Title: TG 14:0_16:0_18:3

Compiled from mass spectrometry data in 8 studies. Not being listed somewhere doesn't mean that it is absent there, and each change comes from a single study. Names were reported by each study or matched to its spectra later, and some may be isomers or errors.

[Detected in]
  lung (Mus musculus)  2 studies
  skeletal muscle (Danio rerio)  1 study
  bone (Homo sapiens)  1 study
  blood plasma (Homo sapiens)  1 study
  Hep3B cells (Homo sapiens)  1 study
  white adipose tissue (Homo sapiens)  1 study
  lung (Mus musculus with Mycobacterium tuberculosis)  1 study
  liver (Mus musculus)  1 study
  blood plasma (Mus musculus)  1 study

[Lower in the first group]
  LPS (24 h) vs vehicle — liver of pregnant mice at gestational day 17 — quantified only in control 24 h (n=7)